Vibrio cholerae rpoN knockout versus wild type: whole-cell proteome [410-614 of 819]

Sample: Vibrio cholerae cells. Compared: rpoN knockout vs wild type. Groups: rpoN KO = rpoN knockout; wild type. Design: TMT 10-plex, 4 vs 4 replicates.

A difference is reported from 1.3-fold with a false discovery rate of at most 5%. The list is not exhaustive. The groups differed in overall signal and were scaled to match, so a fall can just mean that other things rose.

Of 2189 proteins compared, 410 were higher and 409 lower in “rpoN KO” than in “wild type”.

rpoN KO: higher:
{"gene": "VC_1950", "protein_name": "Trimethylamine-N-oxide reductase", "fold_change": "1.7-fold", "same_direction_in": "4/4"}
{"gene": "VC_A0610", "protein_name": "Glyoxalase", "fold_change": "1.7-fold", "same_direction_in": "4/4"}
{"gene": "VC_1085", "protein_name": "Histidine kinase", "fold_change": "1.7-fold", "same_direction_in": "4/4"}
{"gene": "ilvD", "protein_name": "Dihydroxy-acid dehydratase", "fold_change": "1.7-fold", "same_direction_in": "4/4"}
{"gene": "VC_0844", "protein_name": "Accessory colonization factor AcfA", "fold_change": "1.7-fold", "same_direction_in": "4/4"}
{"gene": "VC_2366", "protein_name": "Putative 4-hydroxy-4-methyl-2-oxoglutarate aldolase", "fold_change": "1.7-fold", "same_direction_in": "4/4"}
{"gene": "luxQ", "protein_name": "Autoinducer 2 sensor kinase/phosphatase LuxQ", "fold_change": "1.7-fold", "same_direction_in": "4/4"}
{"gene": "VC_0957", "protein_name": "Zinc ribbon-containing protein", "fold_change": "1.6-fold", "same_direction_in": "4/4"}
{"gene": "VC_2064", "protein_name": "Protein phosphatase CheZ", "fold_change": "1.6-fold", "same_direction_in": "4/4"}
{"gene": "VC_1663", "protein_name": "Heat shock protein HslJ", "fold_change": "1.6-fold", "same_direction_in": "4/4"}
{"gene": "VC_1398", "protein_name": "Chemotaxis protein CheY", "fold_change": "1.6-fold", "same_direction_in": "4/4"}
{"gene": "VC_2285", "protein_name": "GGDEF family protein", "fold_change": "1.6-fold", "same_direction_in": "4/4"}
{"gene": "VC_0026", "protein_name": "Zinc-binding alcohol dehydrogenase", "fold_change": "1.6-fold", "same_direction_in": "4/4"}
{"gene": "VC_0038", "protein_name": "Uncharacterized protein", "fold_change": "1.6-fold", "same_direction_in": "2/2"}
{"gene": "mscL", "protein_name": "Large-conductance mechanosensitive channel", "fold_change": "1.6-fold", "same_direction_in": "4/4"}
{"gene": "VC_A0619", "protein_name": "Glyoxalase", "fold_change": "1.6-fold", "same_direction_in": "4/4"}
{"gene": "VC_A0864", "protein_name": "Methyl-accepting chemotaxis protein", "fold_change": "1.6-fold", "same_direction_in": "4/4"}
{"gene": "VC_A0728", "protein_name": "AAA_15 domain-containing protein", "fold_change": "1.6-fold", "same_direction_in": "4/4"}
{"gene": "VC_A1024", "protein_name": "DUF3081 domain-containing protein", "fold_change": "1.6-fold", "same_direction_in": "4/4"}
{"gene": "VC_A0666", "protein_name": "L-serine dehydratase", "fold_change": "1.6-fold", "same_direction_in": "4/4"}
{"gene": "VC_1086", "protein_name": "Response regulator", "fold_change": "1.6-fold", "same_direction_in": "4/4"}
{"gene": "VC_0031", "protein_name": "Acetolactate synthase", "fold_change": "1.6-fold", "same_direction_in": "4/4"}
{"gene": "VC_A0829", "protein_name": "Acetyl-CoA synthase", "fold_change": "1.6-fold", "same_direction_in": "4/4"}
{"gene": "VC_1607", "protein_name": "HlyD_D23 domain-containing protein", "fold_change": "1.6-fold", "same_direction_in": "4/4"}
{"gene": "VC_A0074", "protein_name": "GGDEF family protein", "fold_change": "1.6-fold", "same_direction_in": "4/4"}
{"gene": "ilvE", "protein_name": "Branched-chain-amino-acid aminotransferase", "fold_change": "1.6-fold", "same_direction_in": "4/4"}
{"gene": "VC_1598", "protein_name": "ABC transporter, periplasmic substrate-binding protein-related protein", "fold_change": "1.6-fold", "same_direction_in": "4/4"}
{"gene": "VC_1853", "protein_name": "UPF0319 protein VC_1853", "fold_change": "1.6-fold", "same_direction_in": "4/4"}
{"gene": "VC_1433", "protein_name": "UspA domain-containing protein", "fold_change": "1.6-fold", "same_direction_in": "4/4"}
{"gene": "VC_2740", "protein_name": "N-acetyltransferase domain-containing protein", "fold_change": "1.6-fold", "same_direction_in": "4/4"}
{"gene": "VC_2150", "protein_name": "Arsenate reductase", "fold_change": "1.6-fold", "same_direction_in": "4/4"}
{"gene": "VC_1067", "protein_name": "GGDEF domain-containing protein", "fold_change": "1.6-fold", "same_direction_in": "4/4"}
{"gene": "VC_A0552", "protein_name": "Fatty acid cis/trans isomerase", "fold_change": "1.6-fold", "same_direction_in": "4/4"}
{"gene": "msrAB", "protein_name": "Peptide methionine sulfoxide reductase MsrA/MsrB", "fold_change": "1.6-fold", "same_direction_in": "4/4"}
{"gene": "VC_2161", "protein_name": "Methyl-accepting chemotaxis protein", "fold_change": "1.6-fold", "same_direction_in": "4/4"}
{"gene": "VC_1059", "protein_name": "Oxidoreductase, short-chain dehydrogenase/reductase family", "fold_change": "1.6-fold", "same_direction_in": "4/4"}
{"gene": "VC_A1016", "protein_name": "Lipoprotein", "fold_change": "1.6-fold", "same_direction_in": "4/4"}
{"gene": "VC_A0730", "protein_name": "SIR2_2 domain-containing protein", "fold_change": "1.6-fold", "same_direction_in": "2/2"}
{"gene": "epsD", "protein_name": "Secretin GspD", "fold_change": "1.6-fold", "same_direction_in": "4/4"}
{"gene": "VC_1369", "protein_name": "NMT1 domain-containing protein", "fold_change": "1.6-fold", "same_direction_in": "4/4"}
{"gene": "VC_1236", "protein_name": "Peptide-methionine (R)-S-oxide reductase", "fold_change": "1.5-fold", "same_direction_in": "4/4"}
{"gene": "ilvC", "protein_name": "Ketol-acid reductoisomerase (NADP(+))", "fold_change": "1.5-fold", "same_direction_in": "4/4"}
{"gene": "VC_2092", "protein_name": "Citrate synthase", "fold_change": "1.5-fold", "same_direction_in": "4/4"}
{"gene": "VC_1439", "protein_name": "Cbb3-type cytochrome c oxidase subunit", "fold_change": "1.5-fold", "same_direction_in": "4/4"}
{"gene": "VC_A0346", "protein_name": "H-REV 107-related protein", "fold_change": "1.5-fold", "same_direction_in": "4/4"}
{"gene": "metAS", "protein_name": "Homoserine O-succinyltransferase", "fold_change": "1.5-fold", "same_direction_in": "4/4"}
{"gene": "VC_A0538", "protein_name": "Cytochrome b561, putative", "fold_change": "1.5-fold", "same_direction_in": "4/4"}
{"gene": "VC_0566", "protein_name": "Periplasmic serine endoprotease DegP-like", "fold_change": "1.5-fold", "same_direction_in": "4/4"}
{"gene": "VC_0936", "protein_name": "Polysaccharide export-related protein", "fold_change": "1.5-fold", "same_direction_in": "4/4"}
{"gene": "VC_A0070", "protein_name": "Phosphate-binding protein", "fold_change": "1.5-fold", "same_direction_in": "4/4"}
{"gene": "VC_A0308", "protein_name": "Deoxyguanosinetriphosphate triphosphohydrolase-like protein 2", "fold_change": "1.5-fold", "same_direction_in": "4/4"}
{"gene": "pstB2", "protein_name": "Phosphate import ATP-binding protein PstB 2", "fold_change": "1.5-fold", "same_direction_in": "4/4"}
{"gene": "VC_1441", "protein_name": "Cytochrome c oxidase, subunit CcoO", "fold_change": "1.5-fold", "same_direction_in": "4/4"}
{"gene": "lplA", "protein_name": "Lipoate-protein ligase A", "fold_change": "1.5-fold", "same_direction_in": "4/4"}
{"gene": "VC_1602", "protein_name": "Chemotaxis protein CheV", "fold_change": "1.5-fold", "same_direction_in": "4/4"}
{"gene": "VC_1081", "protein_name": "Response regulator", "fold_change": "1.5-fold", "same_direction_in": "4/4"}
{"gene": "VC_1993", "protein_name": "2,4-dienoyl-CoA reductase", "fold_change": "1.5-fold", "same_direction_in": "4/4"}
{"gene": "VC_A0421", "protein_name": "Lipoprotein", "fold_change": "1.5-fold", "same_direction_in": "4/4"}
{"gene": "VC_A0813", "protein_name": "Aminopeptidase", "fold_change": "1.5-fold", "same_direction_in": "4/4"}
{"gene": "VC_A1105", "protein_name": "DNA-binding response regulator", "fold_change": "1.5-fold", "same_direction_in": "2/2"}
{"gene": "VC_A0593", "protein_name": "Exopolyphosphatase-related protein", "fold_change": "1.5-fold", "same_direction_in": "4/4"}
{"gene": "VC_A0767", "protein_name": "Transcriptional regulator, TetR family", "fold_change": "1.5-fold", "same_direction_in": "4/4"}
{"gene": "VC_0117", "protein_name": "HemY protein", "fold_change": "1.5-fold", "same_direction_in": "4/4"}
{"gene": "shyB", "protein_name": "Peptidoglycan DD-endopeptidase ShyB", "fold_change": "1.5-fold", "same_direction_in": "4/4"}
{"gene": "VC_0333", "protein_name": "Transcriptional reguator, TetR family", "fold_change": "1.5-fold", "same_direction_in": "4/4"}
{"gene": "ppnP", "protein_name": "Pyrimidine/purine nucleoside phosphorylase", "fold_change": "1.5-fold", "same_direction_in": "4/4"}
{"gene": "VC_A0154", "protein_name": "Uncharacterized protein", "fold_change": "1.5-fold", "same_direction_in": "2/2"}
{"gene": "VC_A0729", "protein_name": "Uncharacterized protein", "fold_change": "1.5-fold", "same_direction_in": "4/4"}
{"gene": "nagA", "protein_name": "N-acetylglucosamine-6-phosphate deacetylase", "fold_change": "1.5-fold", "same_direction_in": "4/4"}
{"gene": "VC_1041", "protein_name": "Protein-tyrosine-phosphatase", "fold_change": "1.5-fold", "same_direction_in": "4/4"}
{"gene": "pckA", "protein_name": "Phosphoenolpyruvate carboxykinase (ATP)", "fold_change": "1.5-fold", "same_direction_in": "4/4"}
{"gene": "VC_A0571", "protein_name": "Minor tail protein", "fold_change": "1.5-fold", "same_direction_in": "4/4"}
{"gene": "VC_1874", "protein_name": "SpoVR family protein", "fold_change": "1.5-fold", "same_direction_in": "4/4"}
{"gene": "VC_1414", "protein_name": "Metal-dependent carboxypeptidase", "fold_change": "1.5-fold", "same_direction_in": "4/4"}
{"gene": "mdh", "protein_name": "Malate dehydrogenase", "fold_change": "1.5-fold", "same_direction_in": "4/4"}
{"gene": "VC_0412", "protein_name": "MSHA biogenesis protein MshO", "fold_change": "1.5-fold", "same_direction_in": "4/4"}
{"gene": "VC_A0656", "protein_name": "Fructokinase", "fold_change": "1.5-fold", "same_direction_in": "4/4"}
{"gene": "VC_A1098", "protein_name": "ABC transporter, periplasmic substrate-binding protein", "fold_change": "1.5-fold", "same_direction_in": "4/4"}
{"gene": "leuB", "protein_name": "3-isopropylmalate dehydrogenase", "fold_change": "1.5-fold", "same_direction_in": "4/4"}
{"gene": "VC_2298", "protein_name": "Lipoprotein, putative", "fold_change": "1.5-fold", "same_direction_in": "4/4"}
{"gene": "VC_1338", "protein_name": "Aconitate hydratase", "fold_change": "1.5-fold", "same_direction_in": "4/4"}
{"gene": "VC_1894", "protein_name": "Penicillin-binding protein activator LpoB", "fold_change": "1.5-fold", "same_direction_in": "4/4"}
{"gene": "VC_A0848", "protein_name": "GGDEF family protein", "fold_change": "1.5-fold", "same_direction_in": "4/4"}
{"gene": "dusB", "protein_name": "tRNA-dihydrouridine synthase B", "fold_change": "1.5-fold", "same_direction_in": "2/2"}
{"gene": "cqsS", "protein_name": "CAI-1 autoinducer sensor kinase/phosphatase CqsS", "fold_change": "1.5-fold", "same_direction_in": "4/4"}
{"gene": "VC_1156", "protein_name": "Histidine kinase", "fold_change": "1.5-fold", "same_direction_in": "4/4"}
{"gene": "epsF", "protein_name": "Type II secretion system protein F", "fold_change": "1.5-fold", "same_direction_in": "4/4"}
{"gene": "VC_0964", "protein_name": "PTS system, glucose-specific IIA component", "fold_change": "1.5-fold", "same_direction_in": "4/4"}
{"gene": "fadJ", "protein_name": "Fatty acid oxidation complex subunit alpha", "fold_change": "1.5-fold", "same_direction_in": "4/4"}
{"gene": "htpX", "protein_name": "Protease HtpX", "fold_change": "1.5-fold", "same_direction_in": "4/4"}
{"gene": "dtd", "protein_name": "D-aminoacyl-tRNA deacylase", "fold_change": "1.5-fold", "same_direction_in": "4/4"}
{"gene": "VC_0267", "protein_name": "D-isomer specific 2-hydroxyacid dehydrogenase family protein", "fold_change": "1.5-fold", "same_direction_in": "4/4"}
{"gene": "VC_A0488", "protein_name": "Antitoxin", "fold_change": "1.5-fold", "same_direction_in": "4/4"}
{"gene": "VC_0353", "protein_name": "Uncharacterized protein", "fold_change": "1.5-fold", "same_direction_in": "4/4"}
{"gene": "VC_2450", "protein_name": "MazG protein", "fold_change": "1.5-fold", "same_direction_in": "4/4"}
{"gene": "VC_2669", "protein_name": "5-carboxymethyl-2-hydroxymuconate delta isomerase, putative", "fold_change": "1.5-fold", "same_direction_in": "4/4"}
{"gene": "VC_1087", "protein_name": "Response regulator", "fold_change": "1.5-fold", "same_direction_in": "4/4"}
{"gene": "VC_A0620", "protein_name": "Thiosulfate sulfurtransferase SseA, putative", "fold_change": "1.5-fold", "same_direction_in": "4/4"}
{"gene": "VC_1358", "protein_name": "Uncharacterized membrane protein VC_1358", "fold_change": "1.4-fold", "same_direction_in": "4/4"}
{"gene": "VC_2006", "protein_name": "Chemotaxis protein CheV", "fold_change": "1.4-fold", "same_direction_in": "4/4"}
{"gene": "VC_A0573", "protein_name": "DamX-related protein", "fold_change": "1.4-fold", "same_direction_in": "4/4"}
{"gene": "ihfA", "protein_name": "Integration host factor subunit alpha", "fold_change": "1.4-fold", "same_direction_in": "4/4"}

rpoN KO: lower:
{"gene": "purF", "protein": "Amidophosphoribosyltransferase", "fold_change": "1.5-fold", "same_direction_in": "4/4"}
{"gene": "VC_2760", "protein": "Transcriptional regulator, LysR family", "fold_change": "1.5-fold", "same_direction_in": "4/4"}
{"gene": "pal", "protein": "Peptidoglycan-associated protein", "fold_change": "1.5-fold", "same_direction_in": "4/4"}
{"gene": "VC_0070", "protein": "DNA-binding protein H-NS-like N-terminal domain-containing protein", "fold_change": "1.5-fold", "same_direction_in": "4/4"}
{"gene": "VC_2534", "protein": "Magnesium transporter MgtE", "fold_change": "1.5-fold", "same_direction_in": "4/4"}
{"gene": "VC_1061", "protein": "Cysteine synthase/cystathionine beta-synthase family protein", "fold_change": "1.5-fold", "same_direction_in": "4/4"}
{"gene": "trmB", "protein": "tRNA (guanine-N(7)-)-methyltransferase", "fold_change": "1.5-fold", "same_direction_in": "4/4"}
{"gene": "VC_0008", "protein": "Amino acid ABC transporter, ATP-binding protein", "fold_change": "1.5-fold", "same_direction_in": "4/4"}
{"gene": "queA", "protein": "S-adenosylmethionine:tRNA ribosyltransferase-isomerase", "fold_change": "1.5-fold", "same_direction_in": "4/4"}
{"gene": "rpoS", "protein": "RNA polymerase sigma factor RpoS", "fold_change": "1.5-fold", "same_direction_in": "4/4"}
{"gene": "rpsC", "protein": "Small ribosomal subunit protein uS3", "fold_change": "1.5-fold", "same_direction_in": "4/4"}
{"gene": "VC_1915", "protein": "30S ribosomal protein S1", "fold_change": "1.5-fold", "same_direction_in": "4/4"}
{"gene": "mnmG", "protein": "tRNA uridine 5-carboxymethylaminomethyl modification enzyme MnmG", "fold_change": "1.5-fold", "same_direction_in": "4/4"}
{"gene": "rplO", "protein": "Large ribosomal subunit protein uL15", "fold_change": "1.5-fold", "same_direction_in": "4/4"}
{"gene": "VC_1077", "protein": "Uncharacterized protein", "fold_change": "1.5-fold", "same_direction_in": "4/4"}
{"gene": "rpsO", "protein": "Small ribosomal subunit protein uS15", "fold_change": "1.5-fold", "same_direction_in": "4/4"}
{"gene": "rplF", "protein": "Large ribosomal subunit protein uL6", "fold_change": "1.5-fold", "same_direction_in": "4/4"}
{"gene": "VC_0695", "protein": "Phospho-2-dehydro-3-deoxyheptonate aldolase", "fold_change": "1.5-fold", "same_direction_in": "4/4"}
{"gene": "rpsF", "protein": "Small ribosomal subunit protein bS6", "fold_change": "1.5-fold", "same_direction_in": "4/4"}
{"gene": "thrS", "protein": "Threonine--tRNA ligase", "fold_change": "1.5-fold", "same_direction_in": "4/4"}
{"gene": "purN", "protein": "Phosphoribosylglycinamide formyltransferase", "fold_change": "1.5-fold", "same_direction_in": "4/4"}
{"gene": "VC_1741", "protein": "Transcriptional regulator, TetR family", "fold_change": "1.5-fold", "same_direction_in": "4/4"}
{"gene": "rpsD", "protein": "Small ribosomal subunit protein uS4", "fold_change": "1.5-fold", "same_direction_in": "4/4"}
{"gene": "VC_2112", "protein": "YfcL protein", "fold_change": "1.5-fold", "same_direction_in": "4/4"}
{"gene": "VC_2472", "protein": "tRNA-modifying protein YgfZ", "fold_change": "1.5-fold", "same_direction_in": "4/4"}
{"gene": "VC_0204", "protein": "Transcriptional regulator, RpiR family", "fold_change": "1.5-fold", "same_direction_in": "4/4"}
{"gene": "VC_1898", "protein": "Methyl-accepting chemotaxis protein", "fold_change": "1.5-fold", "same_direction_in": "4/4"}
{"gene": "tig", "protein": "Trigger factor", "fold_change": "1.5-fold", "same_direction_in": "4/4"}
{"gene": "VC_1209", "protein": "Elongation factor P-like protein", "fold_change": "1.5-fold", "same_direction_in": "4/4"}
{"gene": "purC", "protein": "Phosphoribosylaminoimidazole-succinocarboxamide synthase", "fold_change": "1.5-fold", "same_direction_in": "4/4"}
{"gene": "rsfS", "protein": "Ribosomal silencing factor RsfS", "fold_change": "1.5-fold", "same_direction_in": "4/4"}
{"gene": "VC_0803", "protein": "RNA methyltransferase, TrmH family", "fold_change": "1.5-fold", "same_direction_in": "2/2"}
{"gene": "VC_1508", "protein": "Nucleotide-binding protein VC_1508", "fold_change": "1.5-fold", "same_direction_in": "4/4"}
{"gene": "tsf", "protein": "Elongation factor Ts", "fold_change": "1.5-fold", "same_direction_in": "4/4"}
{"gene": "VC_0749", "protein": "Iron-sulfur cluster assembly scaffold protein IscU", "fold_change": "1.5-fold", "same_direction_in": "4/4"}
{"gene": "VC_0047", "protein": "LysM domain-containing protein", "fold_change": "1.5-fold", "same_direction_in": "4/4"}
{"gene": "VC_2067", "protein": "MinD-related protein", "fold_change": "1.5-fold", "same_direction_in": "4/4"}
{"gene": "VC_1910", "protein": "tRNA-(MS[2]IO[6]A)-hydroxylase", "fold_change": "1.5-fold", "same_direction_in": "4/4"}
{"gene": "rplB", "protein": "Large ribosomal subunit protein uL2", "fold_change": "1.5-fold", "same_direction_in": "4/4"}
{"gene": "VC_1063", "protein": "Acyl-CoA thioesterase II", "fold_change": "1.5-fold", "same_direction_in": "4/4"}
{"gene": "fadR", "protein": "Fatty acid metabolism regulator protein", "fold_change": "1.5-fold", "same_direction_in": "4/4"}
{"gene": "VC_1520", "protein": "ABC transporter, ATP-binding protein", "fold_change": "1.5-fold", "same_direction_in": "4/4"}
{"gene": "mbaA", "protein": "Biofilm architecture maintenance protein MbaA", "fold_change": "1.5-fold", "same_direction_in": "4/4"}
{"gene": "recN", "protein": "DNA repair protein RecN", "fold_change": "1.5-fold", "same_direction_in": "4/4"}
{"gene": "moaC", "protein": "Cyclic pyranopterin monophosphate synthase", "fold_change": "1.5-fold", "same_direction_in": "4/4"}
{"gene": "VC_1676", "protein": "Phage shock protein C", "fold_change": "1.5-fold", "same_direction_in": "4/4"}
{"gene": "rplS", "protein": "Large ribosomal subunit protein bL19", "fold_change": "1.5-fold", "same_direction_in": "4/4"}
{"gene": "fabF", "protein": "3-oxoacyl-[acyl-carrier-protein] synthase 2", "fold_change": "1.4-fold", "same_direction_in": "4/4"}
{"gene": "nanE", "protein": "Putative N-acetylmannosamine-6-phosphate 2-epimerase", "fold_change": "1.4-fold", "same_direction_in": "4/4"}
{"gene": "VC_1195", "protein": "Lipoprotein, putative", "fold_change": "1.4-fold", "same_direction_in": "4/4"}
{"gene": "VC_2499", "protein": "Uncharacterized protein", "fold_change": "1.4-fold", "same_direction_in": "4/4"}
{"gene": "rplU", "protein": "Large ribosomal subunit protein bL21", "fold_change": "1.4-fold", "same_direction_in": "4/4"}
{"gene": "lldD", "protein": "L-lactate dehydrogenase", "fold_change": "1.4-fold", "same_direction_in": "4/4"}
{"gene": "nhaB", "protein": "Na(+)/H(+) antiporter NhaB", "fold_change": "1.4-fold", "same_direction_in": "4/4"}
{"gene": "rlmI", "protein": "Ribosomal RNA large subunit methyltransferase I", "fold_change": "1.4-fold", "same_direction_in": "4/4"}
{"gene": "tyrS2", "protein": "Tyrosine--tRNA ligase 2", "fold_change": "1.4-fold", "same_direction_in": "4/4"}
{"gene": "guaB", "protein": "Inosine-5'-monophosphate dehydrogenase", "fold_change": "1.4-fold", "same_direction_in": "4/4"}
{"gene": "dxr", "protein": "1-deoxy-D-xylulose 5-phosphate reductoisomerase", "fold_change": "1.4-fold", "same_direction_in": "4/4"}
{"gene": "VC_A1059", "protein": "Putative pseudouridine methyltransferase", "fold_change": "1.4-fold", "same_direction_in": "4/4"}
{"gene": "rpsP", "protein": "Small ribosomal subunit protein bS16", "fold_change": "1.4-fold", "same_direction_in": "4/4"}
{"gene": "uspB", "protein": "Universal stress protein B homolog", "fold_change": "1.4-fold", "same_direction_in": "4/4"}
{"gene": "VC_1196", "protein": "DUF2786 domain-containing protein", "fold_change": "1.4-fold", "same_direction_in": "4/4"}
{"gene": "malK", "protein": "Maltose/maltodextrin import ATP-binding protein MalK", "fold_change": "1.4-fold", "same_direction_in": "4/4"}
{"gene": "VC_1507", "protein": "Phospho-2-dehydro-3-deoxyheptonate aldolase", "fold_change": "1.4-fold", "same_direction_in": "4/4"}
{"gene": "napD", "protein": "Chaperone NapD", "fold_change": "1.4-fold", "same_direction_in": "2/2"}
{"gene": "tufB", "protein": "Elongation factor Tu-B", "fold_change": "1.4-fold", "same_direction_in": "4/4"}
{"gene": "VC_0173", "protein": "Peptide ABC transporter, permease protein", "fold_change": "1.4-fold", "same_direction_in": "4/4"}
{"gene": "hlyU", "protein": "Transcriptional activator HlyU", "fold_change": "1.4-fold", "same_direction_in": "4/4"}
{"gene": "VC_0696", "protein": "T-protein", "fold_change": "1.4-fold", "same_direction_in": "4/4"}
{"gene": "potA", "protein": "Spermidine/putrescine import ATP-binding protein PotA", "fold_change": "1.4-fold", "same_direction_in": "4/4"}
{"gene": "volA", "protein": "Lysophospholipase VolA", "fold_change": "1.4-fold", "same_direction_in": "4/4"}
{"gene": "VC_A0801", "protein": "Inosine-guanosine kinase", "fold_change": "1.4-fold", "same_direction_in": "4/4"}
{"gene": "hscA", "protein": "Chaperone protein HscA homolog", "fold_change": "1.4-fold", "same_direction_in": "4/4"}
{"gene": "rpsB", "protein": "Small ribosomal subunit protein uS2", "fold_change": "1.4-fold", "same_direction_in": "4/4"}
{"gene": "lysS", "protein": "Lysine--tRNA ligase", "fold_change": "1.4-fold", "same_direction_in": "4/4"}
{"gene": "VC_0199", "protein": "Hemolysin secretion ATP-binding protein, putative", "fold_change": "1.4-fold", "same_direction_in": "4/4"}
{"gene": "VC_0295", "protein": "Biotin carboxylase", "fold_change": "1.4-fold", "same_direction_in": "4/4"}
{"gene": "VC_1826", "protein": "PTS system, fructose-specific IIABC component", "fold_change": "1.4-fold", "same_direction_in": "4/4"}
{"gene": "VC_1622", "protein": "Outer membrane protein, putative", "fold_change": "1.4-fold", "same_direction_in": "4/4"}
{"gene": "VC_0134", "protein": "Hydrolase, haloacid dehalogenase-like family", "fold_change": "1.4-fold", "same_direction_in": "4/4"}
{"gene": "rpsN", "protein": "Small ribosomal subunit protein uS14", "fold_change": "1.4-fold", "same_direction_in": "4/4"}
{"gene": "tgt", "protein": "Queuine tRNA-ribosyltransferase", "fold_change": "1.4-fold", "same_direction_in": "4/4"}
{"gene": "rimM", "protein": "Ribosome maturation factor RimM", "fold_change": "1.4-fold", "same_direction_in": "4/4"}
{"gene": "VC_0745", "protein": "Nus factor SuhB", "fold_change": "1.4-fold", "same_direction_in": "4/4"}
{"gene": "gph", "protein": "Phosphoglycolate phosphatase", "fold_change": "1.4-fold", "same_direction_in": "4/4"}
{"gene": "fruB", "protein": "Multiphosphoryl transfer protein", "fold_change": "1.4-fold", "same_direction_in": "4/4"}
{"gene": "rplK", "protein": "Large ribosomal subunit protein uL11", "fold_change": "1.4-fold", "same_direction_in": "4/4"}
{"gene": "cobT", "protein": "Nicotinate-nucleotide--dimethylbenzimidazole phosphoribosyltransferase", "fold_change": "1.4-fold", "same_direction_in": "4/4"}
{"gene": "VC_A0952", "protein": "Transcriptional regulator, LuxR family", "fold_change": "1.4-fold", "same_direction_in": "4/4"}
{"gene": "rpsE", "protein": "Small ribosomal subunit protein uS5", "fold_change": "1.4-fold", "same_direction_in": "4/4"}
{"gene": "cysS", "protein": "Cysteine--tRNA ligase", "fold_change": "1.4-fold", "same_direction_in": "4/4"}
{"gene": "VC_A0697", "protein": "Histidine kinase", "fold_change": "1.4-fold", "same_direction_in": "4/4"}
{"gene": "rnpA", "protein": "Ribonuclease P protein component", "fold_change": "1.4-fold", "same_direction_in": "4/4"}
{"gene": "malF", "protein": "Maltose/maltodextrin transport system permease protein MalF", "fold_change": "1.4-fold", "same_direction_in": "4/4"}
{"gene": "rplM", "protein": "Large ribosomal subunit protein uL13", "fold_change": "1.4-fold", "same_direction_in": "4/4"}
{"gene": "rlmN", "protein": "Dual-specificity RNA methyltransferase RlmN", "fold_change": "1.4-fold", "same_direction_in": "4/4"}
{"gene": "cmoB", "protein": "tRNA U34 carboxymethyltransferase", "fold_change": "1.4-fold", "same_direction_in": "4/4"}
{"gene": "fhs", "protein": "Formate--tetrahydrofolate ligase", "fold_change": "1.4-fold", "same_direction_in": "4/4"}
{"gene": "folD", "protein": "Bifunctional protein FolD", "fold_change": "1.4-fold", "same_direction_in": "4/4"}
{"gene": "opgH", "protein": "Glucans biosynthesis glucosyltransferase H", "fold_change": "1.4-fold", "same_direction_in": "4/4"}
{"gene": "VC_2113", "protein": "Transporting ATPase", "fold_change": "1.4-fold", "same_direction_in": "4/4"}
{"gene": "VC_0493", "protein": "Uncharacterized protein", "fold_change": "1.4-fold", "same_direction_in": "4/4"}
{"gene": "rplW", "protein": "Large ribosomal subunit protein uL23", "fold_change": "1.4-fold", "same_direction_in": "4/4"}